**RPL31 (Large ribosomal subunit protein bL31c), Arabidopsis thaliana**

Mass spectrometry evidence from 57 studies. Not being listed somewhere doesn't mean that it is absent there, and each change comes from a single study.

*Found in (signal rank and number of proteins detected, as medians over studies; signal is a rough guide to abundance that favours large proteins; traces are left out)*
whole plant [no. 500 of 4600 (5 studies, 130 to 1100)]
leaf [no. 390 of 2600 (14 studies, middle half 270 to 670)]
shoot [no. 530 of 4400 (5 studies, 260 to 2000)]
rosette [no. 500 of 3100 (4 studies, 340 to 570)]
seedling [no. 770 of 3900 (18 studies, middle half 600 to 970)]
seedling (Arabidopsis thaliana with Actinacidiphila bryophytorum) [no. 980 of 2400 (1 study)]
mature pollen [no. 1200 of 3700 (1 study)]
seedling (Arabidopsis thaliana with Actinacidiphila cocklensis) [no. 1000 of 2400 (1 study)]
seed [no. 3000 of 7800 (1 study)]
leaf epidermis [no. 2100 of 3700 (1 study)]
leaf epidermis (Arabidopsis thaliana with Fusarium graminearum) [no. 2200 of 3600 (1 study)]
root [no. 4900 of 7300 (2 studies, 4600 to 5200)]

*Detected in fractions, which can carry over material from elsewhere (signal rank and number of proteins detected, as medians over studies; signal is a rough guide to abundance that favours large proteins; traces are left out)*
leaf, cell wall [no. 220 of 2300 (1 study)]
chloroplasts [no. 440 of 3700 (1 study)]
leaf, thylakoid membranes [no. 290 of 1100 (3 studies, 260 to 290)]
seed, monosomes [no. 770 of 6300 (1 study)]
shoot, thylakoids [no. 750 of 2600 (1 study)]

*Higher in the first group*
top1top2 double knockout vs wild type Col-0 [endogenous peptides extracted from leaves of 6-week-old Arabidopsis thaliana plants]: 2.1-fold (n=3)
48 h vs 26 h after imbibition [seeds of Arabidopsis thaliana Col-0]: 4.3-fold (n=3)
clpc1 mutant vs wild type [seedlings of Arabidopsis thaliana Col-0]: 1.6-fold (n=3)
24 h white light vs 0 h (etiolated) [whole seedlings of Arabidopsis thaliana Col-0 grown 3 days in the dark]: 2-fold (n=3)
48 h white light vs 0 h (etiolated) [whole seedlings of Arabidopsis thaliana Col-0 grown 3 days in the dark]: 2.4-fold (n=3)
72 h white light vs 0 h (etiolated) [whole seedlings of Arabidopsis thaliana Col-0 grown 3 days in the dark]: 3-fold (n=3)
96 h white light vs 0 h (etiolated) [whole seedlings of Arabidopsis thaliana Col-0 grown 3 days in the dark]: 3.1-fold (n=3)
48 h phosphate resupply vs continued phosphate starvation [shoots of Arabidopsis thaliana seedlings]: 3-fold (n=4)

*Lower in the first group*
phosphate vs phosphate-starved [Arabidopsis thaliana suspension cell cultures]: 1.6-fold (n=4)
iron deficiency vs control [rosette leaves of hydroponically grown Arabidopsis thaliana Col-0 plants]: 1.5-fold (n=4)
simultaneous copper and iron deficiency vs control [rosette leaves of hydroponically grown Arabidopsis thaliana Col-0 plants]: 2-fold (n=4)
Cvi-0 vs Col-0, imbibed seeds, monosomal fraction [seeds of Arabidopsis thaliana accession Cvi-0 vs seeds of Arabidopsis thaliana accession Col-0]: 7.9-fold (n=3)
bpg2-2 mutant vs wild type [3-day-old Arabidopsis thaliana seedlings]: 2-fold (n=3)
bpg2 mutant with heterozygous uS10c deletion vs wild type [3-day-old Arabidopsis thaliana seedlings]: 4-fold (n=3)
150 mM NaCl for 2 days vs untreated, in Col-0 [seedlings of Arabidopsis thaliana Col-0]: 5.7-fold (n=3)
150 mM NaCl for 2 days vs untreated, in bes1-D [seedlings of Arabidopsis thaliana bes1-D mutant]: 3.4-fold (n=3)
lincomycin vs untreated, in Col-0 [6-day-old Arabidopsis thaliana Col-0 seedlings]: 69-fold (n=3)
lincomycin vs untreated, in gun1-102 mutant [6-day-old Arabidopsis thaliana gun1-102 mutant seedlings]: 13-fold (n=3)
var1-1 mutant vs wild type, under cold stress at 12 °C [whole Arabidopsis thaliana plants]: 3.2-fold (n=3)
nitrogen starvation vs control with nitrogen [Arabidopsis thaliana Col-0 plants]: 2.4-fold (n=4)
nitrogen starvation vs control with nitrogen, in atg5 knockout [Arabidopsis thaliana plants]: 3.7-fold (n=4)
nitrogen starvation vs control with nitrogen, in atg7 knockout [Arabidopsis thaliana plants]: 3.4-fold (n=4)
nitrogen starvation vs control with nitrogen, in atg8 nine-gene mutant [Arabidopsis thaliana plants]: 2.4-fold (n=4)